Title: UBA3 NEDD8-activating enzyme E1 catalytic subunit, Macaca mulatta [F7FCV2]

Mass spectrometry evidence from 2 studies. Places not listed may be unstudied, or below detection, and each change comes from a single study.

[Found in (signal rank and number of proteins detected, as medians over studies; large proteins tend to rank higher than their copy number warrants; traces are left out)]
- ovary  no. 1300 of 4400 (1 study)
- carotid artery  no. 1400 of 4500 (1 study)
- seminal plasma  no. 830 of 1600 (1 study)
- pituitary gland  no. 1800 of 7200 (1 study)
- heart  no. 1300 of 3300 (1 study)
- adrenal gland  no. 1900 of 7100 (1 study)
- thymus  no. 1900 of 6800 (1 study)
- hippocampus  no. 1800 of 5800 (1 study)
- aortic arch  no. 1800 of 4800 (1 study)
- lung  no. 2100 of 6200 (1 study)
- supramarginal gyrus  no. 2100 of 6200 (1 study)
- hypothalamus  no. 2100 of 6100 (1 study)
- uterus  no. 1900 of 4800 (1 study)
- fallopian tube  no. 2200 of 6400 (1 study)
- cecum  no. 2300 of 6500 (1 study)
- facial skin  no. 1700 of 3400 (1 study)
- stomach  no. 2400 of 6600 (1 study)
- superior temporal gyrus  no. 2300 of 6000 (1 study)
- skin of back  no. 2200 of 5300 (1 study)
- kidney  no. 2300 of 5900 (1 study)
- frontal pole  no. 2400 of 6000 (1 study)
- thyroid gland  no. 2200 of 5000 (1 study)
- spleen  no. 2500 of 6400 (1 study)
- duodenum  no. 2500 of 5900 (1 study)
- femoral artery  no. 1900 of 3500 (1 study)
- pancreas  no. 2600 of 5300 (1 study)
- femoral vein  no. 2100 of 3300 (1 study)
- ileocecum  no. 2900 of 5300 (1 study)
- liver  no. 2800 of 4900 (1 study)

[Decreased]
- ovary of female rhesus macaques | elderly (23-27 years) vs juvenile (3 years) | 2.1-fold (n=4)